# Ribosomal L1 domain-containing protein 1 (Rsl1d1) in Cricetulus griseus

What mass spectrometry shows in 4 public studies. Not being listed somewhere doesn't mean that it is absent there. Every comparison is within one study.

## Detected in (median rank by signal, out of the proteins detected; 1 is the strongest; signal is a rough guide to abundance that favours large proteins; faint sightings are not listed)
- CHO-K1GS cells; #190 of 4700 (1 study)
- CHO-K1 cells; #310 of 3700 (4 studies, 94 to 680)

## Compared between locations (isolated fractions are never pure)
- small extracellular vesicles vs microvesicles, late death phase [Cricetulus griseus CHO-K1 cells]: quantified only in MV late death (n=2)
- small extracellular vesicles vs soluble host cell protein, late death phase [Cricetulus griseus CHO-K1 cells]: quantified only in HCP late death (n=2)